RAB5A (Ras-related protein Rab5A) in Oryza sativa

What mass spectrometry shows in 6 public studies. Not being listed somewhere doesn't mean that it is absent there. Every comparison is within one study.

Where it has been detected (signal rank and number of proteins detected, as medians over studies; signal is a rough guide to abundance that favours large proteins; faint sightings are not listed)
  seed — no. 1500 of 6000 (1 study)
  seedling — no. 1700 of 4200 (1 study)
  leaf — no. 3800 of 7500 (5 studies, 2000 to 6700)

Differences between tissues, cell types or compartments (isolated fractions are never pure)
  seed vs leaf [Oryza sativa]: 2.1-fold higher (n=3)